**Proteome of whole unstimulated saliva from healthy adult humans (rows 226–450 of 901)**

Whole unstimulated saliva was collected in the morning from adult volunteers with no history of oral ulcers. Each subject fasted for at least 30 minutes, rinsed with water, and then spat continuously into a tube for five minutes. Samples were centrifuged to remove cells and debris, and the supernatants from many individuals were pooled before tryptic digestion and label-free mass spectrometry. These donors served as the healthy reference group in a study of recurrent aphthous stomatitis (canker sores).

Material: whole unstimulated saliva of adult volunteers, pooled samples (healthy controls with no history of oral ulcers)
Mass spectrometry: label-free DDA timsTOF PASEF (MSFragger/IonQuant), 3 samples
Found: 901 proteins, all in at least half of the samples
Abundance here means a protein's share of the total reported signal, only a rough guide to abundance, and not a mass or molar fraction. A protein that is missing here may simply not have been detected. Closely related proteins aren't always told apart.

IGHV3-73: 0.048%; PRR27: 0.048%; IGLV2-18: 0.047%; CFB: 0.047%; CD59: 0.047%; LRG1: 0.046%; TXNDC17: 0.045%; GGH: 0.044%; PRDX1: 0.044%; CALML5: 0.043%; KNG1: 0.043%; IGHV3-23: 0.043%; ANXA3: 0.043%; H4C1: 0.042%; PNP: 0.04%; PLTP: 0.04%; PLS3: 0.04%; KRT10: 0.04%; ACTN4: 0.039%; IGKV1D-33: 0.039%; IGHV3-20: 0.039%; CPE: 0.039%; CTSC: 0.038%; GDI2: 0.038%; CLIC1: 0.038%; IGHV3-43: 0.038%.
MYL6: 0.038%; ELANE: 0.037%; VAT1: 0.036%; IGKV1-9: 0.035%; CAMP: 0.034%; SCGB3A1: 0.034%; WDR1: 0.034%; CAT: 0.033%; PRDX2: 0.033%; MDH2: 0.033%; CES2: 0.033%; ACTR3: 0.032%; ANXA2: 0.032%; PPIB: 0.032%; SERPINC1: 0.032%; ARHGDIA: 0.032%; CALM1: 0.032%; PI3: 0.032%; TBCA: 0.031%; CAPG: 0.031%; FKBP1A: 0.031%; CTSZ: 0.03%; MSN: 0.03%; H1-4: 0.029%; CAPZB: 0.029%; IGLV1-36: 0.029%.
VTN: 0.029%; ADH7: 0.028%; ERP29: 0.028%; YWHAB: 0.028%; IGLV2-11: 0.028%; LGALS3: 0.027%; PGLYRP1: 0.027%; UBA1: 0.027%; GMFG: 0.026%; LGALS7: 0.026%; CAPZA1: 0.026%; ALDH9A1: 0.026%; AKR1B10: 0.025%; ECM1: 0.025%; RAN: 0.025%; TMSB10: 0.025%; HSP90AA1: 0.025%; RHOA: 0.025%; APOH: 0.025%; IGKV3D-7: 0.025%; ARPC4: 0.024%; FCGR3B: 0.024%; ACTR2: 0.024%; IGHV3-64: 0.024%; UBB: 0.024%; SERPINB4: 0.023%.
IGKV1-17: 0.023%; KRT14: 0.023%; IGHV2-26: 0.023%; IGKV1-6: 0.023%; ADIRF: 0.023%; IGHV3-49: 0.023%; CALU: 0.023%; NUCB1: 0.023%; IGKV1-12: 0.023%; ITIH4: 0.023%; IGLC6: 0.023%; LDHB: 0.022%; IGHV4-28: 0.022%; H3C15: 0.022%; CDA: 0.022%; KRT2: 0.022%; ACTN1: 0.022%; PRSS8: 0.022%; KLK13: 0.022%; PAM: 0.021%; IGLV5-45: 0.021%; KLK6: 0.021%; IGLV8-61: 0.021%; PDIA3: 0.021%; F2: 0.021%; IGHV3-13: 0.021%.
NPC2: 0.021%; TPP1: 0.021%; FMOD: 0.02%; GOT1: 0.02%; CHI3L2: 0.02%; CTSL: 0.02%; TMPRSS11D: 0.02%; IL18: 0.02%; QSOX1: 0.02%; PARK7: 0.02%; IGKV3-7: 0.02%; IGHV1-69-2: 0.02%; ATP5F1B: 0.02%; ERO1A: 0.02%; AGT: 0.02%; CLCA4: 0.02%; RAB11A: 0.019%; CDH1: 0.019%; LY6D: 0.019%; TMPRSS11E: 0.019%; TUBA1B: 0.019%; PYGL: 0.019%; MSLN: 0.019%; NPEPPS: 0.018%; S100A6: 0.018%; TYMP: 0.018%.
CEACAM8: 0.018%; KRT3: 0.018%, found in 2 of 3; IDH1: 0.018%; SLURP2: 0.018%; FAM3B: 0.018%; DNER: 0.017%; EEF1A1: 0.017%; SLURP1: 0.017%; MYH9: 0.017%; CD44: 0.017%; DBI: 0.017%; G6PD: 0.017%; HSPA4: 0.017%; GANAB: 0.017%; CDSN: 0.017%; C4B: 0.017%; CBR1: 0.017%; PSMA5: 0.017%; RAB1B: 0.016%; S100P: 0.016%; IGKV1-16: 0.016%; YWHAG: 0.016%; ENDOU: 0.016%; PTGR1: 0.016%; SERPINB2: 0.016%; RETN: 0.016%.
IGLV3-27: 0.016%; S100A2: 0.016%; TUBB: 0.016%; CALR: 0.016%; ATRN: 0.016%; IGKV1D-13: 0.016%; KRT6C: 0.016%; TPM3: 0.016%; TPPP3: 0.016%; GNAI2: 0.015%; RAC2: 0.015%; NAMPT: 0.015%; VSIG10L: 0.015%; IGLV4-69: 0.015%; IL6ST: 0.015%; PSMA6: 0.015%; DPP3: 0.015%; ITIH2: 0.015%; VCL: 0.015%; TPT1: 0.015%; MUC21: 0.015%; GLO1: 0.015%; FURIN: 0.015%; RBP4: 0.015%; PGM2: 0.015%; HEXB: 0.015%.
APOC1: 0.014%; MSMB: 0.014%; PODXL: 0.014%; SPRR2D: 0.014%; CES1: 0.014%; ANXA6: 0.014%; CAPN1: 0.014%; MMP8: 0.014%; PSMA1: 0.014%; NEDD8: 0.014%; IVL: 0.014%; IGHV3-72: 0.014%; RAB7A: 0.014%; ARPC5: 0.014%; ARPC1B: 0.014%; FDPS: 0.014%; AHCY: 0.013%; APOD: 0.013%; ARPC3: 0.013%; HOPX: 0.013%; NHERF1: 0.013%; PRSS27: 0.013%; GLRX: 0.013%; SBSN: 0.013%; CD5L: 0.013%; ARG1: 0.013%.
PRKCSH: 0.013%; KLK10: 0.013%; CUTA: 0.013%; ORM2: 0.013%; AFM: 0.013%; IGKV1-37: 0.013%; AMBP: 0.012%; IGKV1-27: 0.012%; ITIH1: 0.012%; IGHV1-58: 0.012%; DDT: 0.012%; SERPINA3: 0.012%; SCGB1A1: 0.012%; GLUL: 0.012%; SOD2: 0.012%; RNH1: 0.012%; AKR1A1: 0.012%.